Title: HPr kinase/phosphorylase (scoC) in Clostridioides difficile

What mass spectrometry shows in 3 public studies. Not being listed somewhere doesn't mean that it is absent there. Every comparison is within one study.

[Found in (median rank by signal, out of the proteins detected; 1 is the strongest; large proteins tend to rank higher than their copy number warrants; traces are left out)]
- cultured cells | #600 of 1300 (2 studies, 580 to 610)
- cultured cells (Clostridioides difficile with Agathobacter rectalis) | #1100 of 1700 (1 study)

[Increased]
- Clostridioides difficile 630 grown anaerobically in mGAM medium; co-culture with Agathobacter rectalis vs mono-culture: 2.5x (n=4)